# Bacillus subtilis sleB Spore cortex-lytic enzyme

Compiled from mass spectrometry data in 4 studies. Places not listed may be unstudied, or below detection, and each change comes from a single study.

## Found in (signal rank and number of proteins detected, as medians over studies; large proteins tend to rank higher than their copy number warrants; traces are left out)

  spores	no. 110 of 1500 (2 studies, 80 to 130)
  spores and germinating cells	no. 380 of 1500 (1 study)

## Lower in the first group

  pellicle biofilm of Bacillus subtilis NCIB 3610 | 20 h vs 8 h of biofilm growth | quantified only in 8 h (n=3)